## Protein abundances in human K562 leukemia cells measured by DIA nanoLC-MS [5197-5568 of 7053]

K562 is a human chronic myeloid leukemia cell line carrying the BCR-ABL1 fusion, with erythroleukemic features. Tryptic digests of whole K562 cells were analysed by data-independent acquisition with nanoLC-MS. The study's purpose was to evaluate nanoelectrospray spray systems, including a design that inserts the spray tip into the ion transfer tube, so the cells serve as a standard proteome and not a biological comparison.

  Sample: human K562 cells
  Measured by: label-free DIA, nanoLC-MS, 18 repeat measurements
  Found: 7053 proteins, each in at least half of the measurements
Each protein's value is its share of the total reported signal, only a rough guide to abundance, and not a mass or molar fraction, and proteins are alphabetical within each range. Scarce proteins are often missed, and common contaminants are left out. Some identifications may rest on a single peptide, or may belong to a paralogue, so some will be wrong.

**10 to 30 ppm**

| gene | protein name |
| --- | --- |
| AFF1 | AF4/FMR2 family member 1 |
| AGFG2 | Arf-GAP domain and FG repeat-containing protein 2 |
| APOL2 | Apolipoprotein L2 |
| APPL1 | DCC-interacting protein 13-alpha |
| ARFRP1 | ADP-ribosylation factor-related protein 1 |
| ATF2 | Cyclic AMP-dependent transcription factor ATF-2 |
| BRWD1 | Bromodomain and WD repeat-containing protein 1 |
| CD99 | CD99 antigen |
| CST3 | Cystatin-C |
| DENND4B | DENN domain-containing protein 4B |
| DERA | Deoxyribose-phosphate aldolase |
| ELF2 | ETS-related transcription factor Elf-2 |
| ERCC5 | DNA excision repair protein ERCC-5 |
| FAM20B | Glycosaminoglycan xylosylkinase |
| FER | Tyrosine-protein kinase Fer |
| FRA10AC1 | Protein FRA10AC1 |
| IFITM3 | Interferon-induced transmembrane protein 3 |
| KIAA0319L | Dyslexia-associated protein KIAA0319-like protein |
| KRAS | GTPase KRas |
| KSR1 | Kinase suppressor of Ras 1 |
| MLLT10 | Protein AF-10 |
| PEX7 | Peroxisomal targeting signal 2 receptor |
| PPP3CB | Serine/threonine-protein phosphatase 2B catalytic subunit beta isoform |
| PTDSS1 | Phosphatidylserine synthase 1 |
| PTGFRN | Prostaglandin F2 receptor negative regulator |
| PTRH1 | Peptidyl-tRNA hydrolase |
| RAB32 | Ras-related protein Rab-32 |
| RABGAP1L | Rab GTPase-activating protein 1-like |
| RCHY1 | RING finger and CHY zinc finger domain-containing protein 1 |
| RFC1 | Replication factor C subunit 1 |
| RNASEL | 2-5A-dependent ribonuclease |
| RNF187 | E3 ubiquitin-protein ligase RNF187 |
| SCLT1 | Sodium channel and clathrin linker 1 |
| SEMA4C | Semaphorin-4C |
| SLC5A3 | Sodium/myo-inositol cotransporter |
| TGFBRAP1 | Transforming growth factor-beta receptor-associated protein 1 |
| TMED7 | Transmembrane emp24 domain-containing protein 7 |
| TMEM87A | Transmembrane protein 87A |
| TNFAIP2 | Tumor necrosis factor alpha-induced protein 2 |
| WIPF2 | WAS/WASL-interacting protein family member 2 |

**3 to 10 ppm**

| gene name | protein name |
| --- | --- |
| AACS | Acetoacetyl-CoA synthetase |
| ABL2 | Tyrosine-protein kinase ABL2 |
| ACBD5 | Acyl-CoA-binding domain-containing protein 5 |
| AIF1 | Allograft inflammatory factor 1 |
| AKIRIN2 | Akirin-2 |
| ALAD | Delta-aminolevulinic acid dehydratase |
| ALKBH3 | Alpha-ketoglutarate-dependent dioxygenase alkB homolog 3 |
| ALKBH8 | tRNA (carboxymethyluridine(34)-5-O)-methyltransferase ALKBH8 |
| ANAPC13 | Anaphase-promoting complex subunit 13 |
| ANKRD16 | Ankyrin repeat domain-containing protein 16 |
| ANKRD40 | Ankyrin repeat domain-containing protein 40 |
| ANO10 | Anoctamin-10 |
| AP1G2 | AP-1 complex subunit gamma-like 2 |
| AP3S2 | AP-3 complex subunit sigma-2 |
| AP4M1 | AP-4 complex subunit mu-1 |
| AP4S1 | AP-4 complex subunit sigma-1 |
| AP5B1 | AP-5 complex subunit beta-1 |
| AP5Z1 | AP-5 complex subunit zeta-1 |
| APBA2 | Amyloid-beta A4 precursor protein-binding family A member 2 |
| ARHGAP21 | Rho GTPase-activating protein 21 |
| ARHGAP22 | Rho GTPase-activating protein 22 |
| ARL6IP5 | PRA1 family protein 3 |
| ARRDC1 | Arrestin domain-containing protein 1 |
| ARVCF | Splicing regulator ARVCF |
| ASAP1 | Arf-GAP with SH3 domain, ANK repeat and PH domain-containing protein 1 |
| ATG10 | Ubiquitin-like-conjugating enzyme ATG10 |
| ATP13A3 | Polyamine-transporting ATPase 13A3 |
| ATP23 | Mitochondrial inner membrane protease ATP23 homolog |
| ATP2C1 | Calcium-transporting ATPase type 2C member 1 |
| ATP6AP1 | V-type proton ATPase subunit S1 |
| ATRIP | ATR-interacting protein |
| ATRX | Transcriptional regulator ATRX |
| ATXN1L | Ataxin-1-like |
| B2M | Beta-2-microglobulin |
| BACH1 | Transcription regulator protein BACH1 |
| BAHD1 | Bromo adjacent homology domain-containing 1 protein |
| BANP | Protein BANP |
| BAP1 | Ubiquitin carboxyl-terminal hydrolase BAP1 |
| BCAR1 | Breast cancer anti-estrogen resistance protein 1 |
| BCL2L12 | Bcl-2-like protein 12 |
| BECN1 | Beclin-1 |
| BEND3 | BEN domain-containing protein 3 |
| BNIP2 | BCL2/adenovirus E1B 19 kDa protein-interacting protein 2 |
| BORCS7 | BLOC-1-related complex subunit 7 |
| BRD1 | Bromodomain-containing protein 1 |
| C2CD5 | C2 domain-containing protein 5 |
| C9orf40 | Uncharacterized protein C9orf40 |
| CAMKK1 | Calcium/calmodulin-dependent protein kinase kinase 1 |
| CBFA2T2 | Protein CBFA2T2 |
| CBR4 | 3-oxoacyl-[acyl-carrier-protein] reductase |
| CBX4 | E3 SUMO-protein ligase CBX4 |
| CCDC127 | Coiled-coil domain-containing protein 127 |
| CCDC85C | Coiled-coil domain-containing protein 85C |
| CCNL2 | Cyclin-L2 |
| CCNY | Cyclin-Y |
| CDCA3 | Cell division cycle-associated protein 3 |
| CDR2 | Cerebellar degeneration-related protein 2 |
| CENPK | Centromere protein K |
| CENPP | Centromere protein P |
| CENPT | Centromere protein T |
| CEP20 | Centrosomal protein 20 |
| CFI | Complement factor I |
| CHD2 | Chromodomain-helicase-DNA-binding protein 2 |
| CHPT1 | Cholinephosphotransferase 1 |
| CLK2 | Dual specificity protein kinase CLK2 |
| CMPK2 | UMP-CMP kinase 2, mitochondrial |
| CNN1 | Calponin-1 |
| COMMD8 | COMM domain-containing protein 8 |
| COX7B | Cytochrome c oxidase subunit 7B, mitochondrial |
| CPTP | Ceramide-1-phosphate transfer protein |
| CRELD2 | Protein disulfide isomerase CRELD2 |
| CRTC1 | CREB-regulated transcription coactivator 1 |
| CRY2 | Cryptochrome-2 |
| CTNNA2 | Catenin alpha-2 |
| CUEDC2 | CUE domain-containing protein 2 |
| CWF19L2 | CWF19-like protein 2 |
| D2HGDH | D-2-hydroxyglutarate dehydrogenase, mitochondrial |
| DAB2 | Disabled homolog 2 |
| DCAF15 | DDB1- and CUL4-associated factor 15 |
| DCAKD | Dephospho-CoA kinase domain-containing protein |
| DICER1 | Endoribonuclease Dicer |
| DIP2A | Disco-interacting protein 2 homolog A |
| DMD | Dystrophin |
| DNAJC30 | DnaJ homolog subfamily C member 30, mitochondrial |
| DOCK2 | Dedicator of cytokinesis protein 2 |
| DPAGT1 | UDP-N-acetylglucosamine--dolichyl-phosphate N-acetylglucosaminephosphotransferase |
| DUS1L | tRNA-dihydrouridine(16/17) synthase [NAD(P)(+)]-like |
| DUSP9 | Dual specificity protein phosphatase 9 |
| EAF1 | ELL-associated factor 1 |
| ECE1 | Endothelin-converting enzyme 1 |
| EHHADH | Peroxisomal bifunctional enzyme |
| EIF2AK1 | Eukaryotic translation initiation factor 2-alpha kinase 1 |
| ELMO1 | Engulfment and cell motility protein 1 |
| EPN2 | Epsin-2 |
| ERCC4 | DNA repair endonuclease XPF |
| ERICH1 | Glutamate-rich protein 1 |
| ERLIN1 | Erlin-1 |
| ESCO2 | N-acetyltransferase ESCO2 |
| ESPL1 | Separin |
| FAHD1 | Oxaloacetate tautomerase FAHD1, mitochondrial |
| FAM133B/FAM133A | Protein FAM133B |
| FAM178B | Protein FAM178B |
| FAM184A | Protein FAM184A |
| FAM91A1 | Protein FAM91A1 |
| FANCB | Fanconi anemia group B protein |
| FAR2 | Fatty acyl-CoA reductase 2 |
| FAT1 | Protocadherin Fat 1 |
| FBRSL1 | Fibrosin-1-like protein |
| FBXO9 | F-box only protein 9 |
| FBXW11 | F-box/WD repeat-containing protein 11 |
| FBXW9 | F-box/WD repeat-containing protein 9 |
| FCGR2A | Low affinity immunoglobulin gamma Fc region receptor II-a |
| FEM1B | Protein fem-1 homolog B |
| FGFR1OP2 | FGFR1 oncogene partner 2 |
| FMR1 | Fragile X messenger ribonucleoprotein 1 |
| FOXL2 | Forkhead box protein L2 |
| FUCA1 | Tissue alpha-L-fucosidase |
| GAD1 | Glutamate decarboxylase 1 |
| GAGE1 | G antigen 1 |
| GATAD1 | GATA zinc finger domain-containing protein 1 |
| GBA1 | Lysosomal acid glucosylceramidase |
| GLRX | Glutaredoxin-1 |
| GPBP1L1 | Vasculin-like protein 1 |
| GPCPD1 | Glycerophosphocholine phosphodiesterase GPCPD1 |
| GPRIN1 | G protein-regulated inducer of neurite outgrowth 1 |
| GSTM3 | Glutathione S-transferase Mu 3 |
| GSTZ1 | Maleylacetoacetate isomerase |
| GTPBP2 | GTP-binding protein 2 |
| GTPBP8 | GTP-binding protein 8 |
| HACD3 | Very-long-chain (3R)-3-hydroxyacyl-CoA dehydratase 3 |
| HEPH | Hephaestin |
| HILPDA | Hypoxia-inducible lipid droplet-associated protein |
| HMGCL | Hydroxymethylglutaryl-CoA lyase, mitochondrial |
| HMGCR | 3-hydroxy-3-methylglutaryl-coenzyme A reductase |
| HPS5 | BLOC-2 complex member HPS5 |
| HRG | Histidine-rich glycoprotein |
| HSD17B7 | 3-keto-steroid reductase/17-beta-hydroxysteroid dehydrogenase 7 |
| HSP90AB3P | Putative heat shock protein HSP 90-beta-3 |
| ING2 | Inhibitor of growth protein 2 |
| ITFG2 | KICSTOR complex protein ITFG2 |
| JADE3 | Protein Jade-3 |
| KANSL2 | KAT8 regulatory NSL complex subunit 2 |
| KCTD10 | BTB/POZ domain-containing adapter for CUL3-mediated RhoA degradation protein 3 |
| KDM8 | Bifunctional peptidase and arginyl-hydroxylase JMJD5 |
| KIAA0513 | Uncharacterized protein KIAA0513 |
| KIF1C | Kinesin-like protein KIF1C |
| KIF3A | Kinesin-like protein KIF3A |
| KLF3 | Krueppel-like factor 3 |
| KLHL11 | Kelch-like protein 11 |
| L3MBTL3 | Lethal(3)malignant brain tumor-like protein 3 |
| LDAF1 | Lipid droplet assembly factor 1 |
| LDLRAP1 | Low density lipoprotein receptor adapter protein 1 |
| LEMD3 | Inner nuclear membrane protein Man1 |
| LETMD1 | LETM1 domain-containing protein 1 |
| LRRC42 | Leucine-rich repeat-containing protein 42 |
| LYZ | Lysozyme C |
| LZTR1 | Leucine-zipper-like transcriptional regulator 1 |
| MAGEA2 | Melanoma-associated antigen 2 |
| MAN1B1 | Endoplasmic reticulum mannosyl-oligosaccharide 1,2-alpha-mannosidase |
| MAN2A2 | Alpha-mannosidase 2x |
| MAPK6 | Mitogen-activated protein kinase 6 |
| MBD1 | Methyl-CpG-binding domain protein 1 |
| MBLAC1 | Metallo-beta-lactamase domain-containing protein 1 |
| MCPH1 | Microcephalin |
| MCRIP2 | MAPK regulated corepressor interacting protein 2 |
| MEIS3P1/MEIS3P2/MEIS3 | Putative homeobox protein Meis3-like 1 |
| MEX3B | RNA-binding protein MEX3B |
| MICAL1 | [F-actin]-monooxygenase MICAL1 |
| MICALL1 | MICAL-like protein 1 |
| MIER3 | Mesoderm induction early response protein 3 |
| MIF4GD | MIF4G domain-containing protein |
| MIGA2 | Mitoguardin 2 |
| MINK1 | Misshapen-like kinase 1 |
| MNT | Max-binding protein MNT |
| MOCOS | Molybdenum cofactor sulfurase |
| MOCS3 | Adenylyltransferase and sulfurtransferase MOCS3 |
| MRFAP1L2 | MORF4 family associated protein 1 like 2 |
| MRPL33 | Large ribosomal subunit protein bL33m |
| MSL2 | E3 ubiquitin-protein ligase MSL2 |
| MTHFSD | Methenyltetrahydrofolate synthase domain-containing protein |
| MTSS2 | Protein MTSS 2 |
| MYBL2 | Myb-related protein B |
| NAA11 | N-alpha-acetyltransferase 11 |
| NBR1 | Next to BRCA1 gene 1 protein |
| NDC1 | Nucleoporin NDC1 |
| NDUFAF5 | Arginine-hydroxylase NDUFAF5, mitochondrial |
| NDUFAF8 | NADH dehydrogenase [ubiquinone] 1 alpha subcomplex assembly factor 8 |
| NEK1 | Serine/threonine-protein kinase Nek1 |
| NFX1 | Transcriptional repressor NF-X1 |
| NKAPD1 | Uncharacterized protein NKAPD1 |
| NMT2 | Glycylpeptide N-tetradecanoyltransferase 2 |
| NNMT | Nicotinamide N-methyltransferase |
| NOCT | Nocturnin |
| NSD1 | Histone-lysine N-methyltransferase, H3 lysine-36 specific |
| NT5DC3 | 5'-nucleotidase domain-containing protein 3 |
| NUDT22 | Uridine diphosphate glucose pyrophosphatase NUDT22 |
| OCRL | Inositol polyphosphate 5-phosphatase OCRL |
| ORMDL2 | ORM1-like protein 2 |
| OSBPL11 | Oxysterol-binding protein-related protein 11 |
| OTUD7B | OTU domain-containing protein 7B |
| PAAT | ATPase PAAT |
| PAGR1 | PAXIP1-associated glutamate-rich protein 1 |
| PAPOLG | Poly(A) polymerase gamma |
| PCGF2 | Polycomb group RING finger protein 2 |
| PCGF6 | Polycomb group RING finger protein 6 |
| PCIF1 | mRNA (2'-O-methyladenosine-N(6)-)-methyltransferase |
| PEAK1 | Inactive tyrosine-protein kinase PEAK1 |
| PHF20L1 | PHD finger protein 20-like protein 1 |
| PHF8 | Histone lysine demethylase PHF8 |
| PHKA2 | Phosphorylase b kinase regulatory subunit alpha, liver isoform |
| PIGK | GPI-anchor transamidase |
| PIGT | GPI-anchor transamidase component PIGT |
| PKN3 | Serine/threonine-protein kinase N3 |
| PLGRKT | Plasminogen receptor (KT) |
| PNPLA4 | Patatin-like phospholipase domain-containing protein 4 |
| POM121C | Nuclear envelope pore membrane protein POM 121C |
| PPARGC1A | Peroxisome proliferator-activated receptor gamma coactivator 1-alpha |
| PPM1E | Protein phosphatase 1E |
| PRICKLE3 | Prickle planar cell polarity protein 3 |
| PROSER1 | Proline and serine-rich protein 1 |
| PTPRA | Receptor-type tyrosine-protein phosphatase alpha |
| PYROXD1 | Pyridine nucleotide-disulfide oxidoreductase domain-containing protein 1 |
| RAB20 | Ras-related protein Rab-20 |
| RAB4B | Ras-related protein Rab-4B |
| RABEP2 | Rab GTPase-binding effector protein 2 |
| RAD54L | DNA repair and recombination protein RAD54-like |
| RAI1 | Retinoic acid-induced protein 1 |
| RALGAPB | Ral GTPase-activating protein subunit beta |
| RASA2 | Ras GTPase-activating protein 2 |
| RASSF5 | Ras association domain-containing protein 5 |
| RCCD1 | RCC1 domain-containing protein 1 |
| RCOR2 | REST corepressor 2 |
| RENBP | N-acylglucosamine 2-epimerase |
| RETREG3 | Reticulophagy regulator 3 |
| RFWD3 | E3 ubiquitin-protein ligase RFWD3 |
| RMI2 | RecQ-mediated genome instability protein 2 |
| RNF31 | E3 ubiquitin-protein ligase RNF31 |
| RP9 | Retinitis pigmentosa 9 protein |
| RPS29 | Small ribosomal subunit protein uS14 |
| RPS6KC1 | Ribosomal protein S6 kinase delta-1 |
| RPUSD3 | Mitochondrial mRNA pseudouridine synthase RPUSD3 |
| RRAS2 | Ras-related protein R-Ras2 |
| RSRP1 | Arginine/serine-rich protein 1 |
| RTL10 | Protein Bop |
| SALL2 | Sal-like protein 2 |
| SARG | Specifically androgen-regulated gene protein |
| SCO1 | Protein SCO1 homolog, mitochondrial |
| SDCBP | Syntenin-1 |
| SDE2 | Splicing regulator SDE2 |
| SELENOP | Selenoprotein P |
| SIL1 | Nucleotide exchange factor SIL1 |
| SIMC1 | SUMO-interacting motif-containing protein 1 |
| SINHCAF | SIN3-HDAC complex-associated factor |
| SLC12A4 | Solute carrier family 12 member 4 |
| SLC25A15 | Mitochondrial ornithine transporter 1 |
| SLC25A40 | Mitochondrial glutathione transporter SLC25A40 |
| SLC27A2 | Long-chain fatty acid transport protein 2 |
| SLC30A7 | Zinc transporter 7 |
| SMDT1 | Essential MCU regulator, mitochondrial |
| SMG5 | Nonsense-mediated mRNA decay factor SMG5 |
| SMIM12 | Small integral membrane protein 12 |
| SMIM26 | Small integral membrane protein 26 |
| SMYD2 | N-lysine methyltransferase SMYD2 |
| SNAP47 | Synaptosomal-associated protein 47 |
| SNAPC3 | snRNA-activating protein complex subunit 3 |
| SNCA | Alpha-synuclein |
| SPECC1 | Cytospin-B |
| SPG7 | Mitochondrial inner membrane m-AAA protease component paraplegin |
| SPRY4 | Protein sprouty homolog 4 |
| STIL | SCL-interrupting locus protein |
| STING1 | Stimulator of interferon genes protein |
| STK38L | Serine/threonine-protein kinase 38-like |
| STMN3 | Stathmin-3 |
| STYX | Serine/threonine/tyrosine-interacting protein |
| SVIP | Small VCP/p97-interacting protein |
| TADA2B | Transcriptional adapter 2-beta |
| TANK | TRAF family member-associated NF-kappa-B activator |
| TCAF2 | TRPM8 channel-associated factor 2 |
| TCF25 | Ribosome quality control complex subunit TCF25 |
| TDG | G/T mismatch-specific thymine DNA glycosylase |
| TDP1 | Tyrosyl-DNA phosphodiesterase 1 |
| TEAD1 | Transcriptional enhancer factor TEF-1 |
| TFR2 | Transferrin receptor protein 2 |
| TGOLN2 | Trans-Golgi network integral membrane protein 2 |
| THAP11 | THAP domain-containing protein 11 |
| TIMP1 | Metalloproteinase inhibitor 1 |
| TMED4 | Transmembrane emp24 domain-containing protein 4 |
| TMEM30A | Cell cycle control protein 50A |
| TMEM63B | Mechanosensitive cation channel TMEM63B |
| TMEM65 | Transmembrane protein 65 |
| TMEM9B | Transmembrane protein 9B |
| TMT1A | Thiol S-methyltransferase TMT1A |
| TPGS1 | Tubulin polyglutamylase complex subunit 1 |
| TRAF3IP1 | TRAF3-interacting protein 1 |
| TRIM44 | Tripartite motif-containing protein 44 |
| TRIP11 | Thyroid receptor-interacting protein 11 |
| TRMT12 | tRNA wybutosine-synthesizing protein 2 homolog |
| TSC22D1 | TSC22 domain family protein 1 |
| TSEN2 | tRNA-splicing endonuclease subunit Sen2 |
| TTC14 | Tetratricopeptide repeat protein 14 |
| TTC5 | Tetratricopeptide repeat protein 5 |
| TUBB8 | Tubulin beta-8 chain |
| TUBD1 | Tubulin delta chain |
| TUBE1 | Tubulin epsilon chain |
| TUT7 | Terminal uridylyltransferase 7 |
| TWF1 | Twinfilin-1 |
| TYK2 | Non-receptor tyrosine-protein kinase TYK2 |
| UAP1L1 | UDP-N-acetylhexosamine pyrophosphorylase-like protein 1 |
| UEVLD | Ubiquitin-conjugating enzyme E2 variant 3 |
| UNK | RING finger protein unkempt homolog |
| UQCC3 | Ubiquinol-cytochrome-c reductase complex assembly factor 3 |
| VPS13D | Intermembrane lipid transfer protein VPS13D |
| VPS39 | Vam6/Vps39-like protein |
| WDR45B | WD repeat domain phosphoinositide-interacting protein 3 |
| YIPF5 | Protein YIPF5 |
| ZBTB7B | Zinc finger and BTB domain-containing protein 7B |
| ZBTB9 | Zinc finger and BTB domain-containing protein 9 |
| ZCRB1 | Zinc finger CCHC-type and RNA-binding motif-containing protein 1 |
| ZDHHC17 | Palmitoyltransferase ZDHHC17 |
| ZEB2 | Zinc finger E-box-binding homeobox 2 |
| ZFAND1 | AN1-type zinc finger protein 1 |
| ZGPAT | Zinc finger CCCH-type with G patch domain-containing protein |
| ZHX1 | Zinc fingers and homeoboxes protein 1 |
| ZMYM1 | Zinc finger MYM-type protein 1 |
| ZMYM2 | Zinc finger MYM-type protein 2 |
| ZNF143 | Zinc finger protein 143 |
| ZNF217 | Zinc finger protein 217 |
| ZNF431 | Zinc finger protein 431 |
| ZNF518B | Zinc finger protein 518B |
| ZNF672 | Zinc finger protein 672 |
| ZNRD2 | Protein ZNRD2 |
| ZZZ3 | ZZ-type zinc finger-containing protein 3 |